Title: Plasma lipids in male C57BL/6 mice after switching from a high-fat to a low-fat diet, versus continued high-fat feeding

Male C57BL/6 mice ate a 60% fat diet from 5 weeks of age. At 16 weeks some were switched to a 10% fat control diet while others stayed on high fat, and plasma was collected at 24 weeks. The study examines how diet-induced obesity and its reversal affect peripheral neuropathy, with lipids profiled by reversed-phase LC-MS in positive ion mode.

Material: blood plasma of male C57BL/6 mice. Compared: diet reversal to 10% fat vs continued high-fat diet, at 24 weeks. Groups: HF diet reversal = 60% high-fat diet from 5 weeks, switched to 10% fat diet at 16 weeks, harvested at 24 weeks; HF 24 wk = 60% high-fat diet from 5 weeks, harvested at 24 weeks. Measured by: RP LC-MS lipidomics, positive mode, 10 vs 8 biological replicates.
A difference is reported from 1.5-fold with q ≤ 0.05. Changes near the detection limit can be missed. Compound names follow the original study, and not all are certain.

Of 389 compounds compared, 28 were higher and 40 lower in “HF diet reversal” than in “HF 24 wk”.

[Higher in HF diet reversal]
PE 34:1	2.8x, 10/10 agree, q=0.01
CE 16:1	2.5x, 10/10 agree, q=0.0002
TG 58:3	2.3x, 10/10 agree, q=0.0007
TG 56:3	2.3x, 10/10 agree, q=0.0009
PE 36:5	2.2x, 9/10 agree, q=0.008
TG 50:3	2.2x, 9/10 agree, q=0.004
LPC 16:1	2.2x, 10/10 agree, q=3e-05
TG 50:4	2.1x, 10/10 agree, q=0.01
TG 58:4	2.1x, 10/10 agree, q=0.002
TG 58:6	2x, 10/10 agree, q=0.0003
TG 56:4	2x, 10/10 agree, q=0.0008
TG 60:7	2x, 10/10 agree, q=0.002
TG 48:2	1.9x, 9/10 agree, q=0.04
DG 40:7	1.9x, 9/10 agree, q=0.01
TG 48:3	1.8x, 10/10 agree, q=0.002
TG 51:2	1.8x, 10/10 agree, q=0.01
TG 53:3	1.7x, 9/10 agree, q=0.01
PC 36:6	1.7x, 10/10 agree, q=0.0006
LPC 22:5	1.7x, 9/10 agree, q=0.05
PE 38:6	1.7x, 10/10 agree, q=0.002
TG 56:5	1.7x, 10/10 agree, q=0.0009
TG 58:7	1.7x, 10/10 agree, q=0.0004
TG 52:6	1.7x, 9/10 agree, q=0.02
PE P-34:2	1.6x, 10/10 agree, q=0.02
PS 36:2	1.6x, 10/10 agree, q=0.04
PC 42:7	1.6x, 9/10 agree, q=0.002
LPC 18:1	1.5x, 9/10 agree, q=0.002
TG 50:2	1.5x, 9/10 agree, q=0.03

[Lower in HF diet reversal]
DG 44:2	4.3x, 10/10 agree, q=0.0007
SM 38:4	3.4x, 10/10 agree, q=0.0004
TG 40:1	3.2x, 10/10 agree, q=0.005
TG 64:16	2.6x, 9/10 agree, q=0.002
SM 36:2	2.5x, 10/10 agree, q=3e-05
TG 62:15	2.4x, 9/10 agree, q=0.002
PC 39:6	2.4x, 10/10 agree, q=3e-05
SM 38:1	2.4x, 10/10 agree, q=0.0004
PE 40:1	2.3x, 10/10 agree, q=0.04
TG 52:0	2.3x, 10/10 agree, q=0.0002
SM 37:2	2.2x, 10/10 agree, q=0.002
SM 36:0	2.2x, 10/10 agree, q=0.0003
PC 38:7	2.2x, 10/10 agree, q=0.0004
PE P-40:1	2.1x, 9/10 agree, q=0.02
SM 33:2	2.1x, 9/10 agree, q=0.04
SM 39:1	2x, 10/10 agree, q=0.0006
SM 33:1	2x, 9/10 agree, q=0.002
SM 35:2	2x, 10/10 agree, q=0.002
LPE 18:2	2x, 10/10 agree, q=4e-05
SM 36:1	2x, 10/10 agree, q=0.0006
TG 58:12	1.9x, 9/10 agree, q=0.01
SM 38:2	1.8x, 10/10 agree, q=0.0006
SM 37:1	1.8x, 10/10 agree, q=0.002
TG 58:11	1.8x, 8/10 agree, q=0.02
SM 40:4	1.8x, 10/10 agree, q=0.01
TG 60:12	1.8x, 8/10 agree, q=0.03
TG 60:13	1.8x, 8/10 agree, q=0.04
TG 62:14	1.8x, 9/10 agree, q=0.01
CE 20:5	1.8x, 9/10 agree, q=0.007
LPE 18:0	1.7x, 10/10 agree, q=5e-05
SM 34:2	1.7x, 10/10 agree, q=0.0003
PE P-38:4	1.7x, 10/10 agree, q=0.002
PE P-40:5	1.7x, 10/10 agree, q=0.0008
LPE 20:4	1.7x, 10/10 agree, q=0.0008
TG 54:1	1.7x, 9/10 agree, q=0.04
TG 46:0	1.6x, 10/10 agree, q=0.03
PE P-38:3	1.6x, 10/10 agree, q=0.0009
SM 32:1	1.6x, 9/10 agree, q=0.004
TG 60:10	1.6x, 10/10 agree, q=0.004
TG 58:10	1.6x, 8/10 agree, q=0.03

Many triglycerides, along with CE 16:1 and LPC 16:1, are higher after the switch, while several very highly unsaturated triglycerides such as TG 64:16 and TG 62:15 are lower. Palmitoleate-containing species such as CE 16:1 and LPC 16:1 are typical markers of de novo lipogenesis on carbohydrate-rich, low-fat diets. Many sphingomyelins are lower, consistent with high-fat feeding raising plasma sphingomyelin.